Title: LOC100280177 30S ribosomal protein S8, chloroplastic in Zea mays [B4FQ61]

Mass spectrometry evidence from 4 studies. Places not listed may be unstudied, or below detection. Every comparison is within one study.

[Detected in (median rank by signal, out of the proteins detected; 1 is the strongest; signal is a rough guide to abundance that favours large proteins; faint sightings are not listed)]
  root (Zea mays with Herbaspirillum seropedicae)	#190 of 1000 (1 study)
  leaf (Zea mays with Bipolaris maydis)	#420 of 680 (1 study)
  root	#510 of 1000 (2 studies, 480 to 540)
  leaf	#570 of 1200 (1 study)

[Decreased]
  leaves of popcorn inbred line L80 (low nitrogen use efficiency) at V6 stage; low nitrogen (10% N) vs high nitrogen (100% N): 2.5-fold (n=3)
  roots of popcorn inbred line L80 (low nitrogen use efficiency) at V6 stage; low nitrogen (10% N) vs high nitrogen (100% N): 2.3-fold (n=3)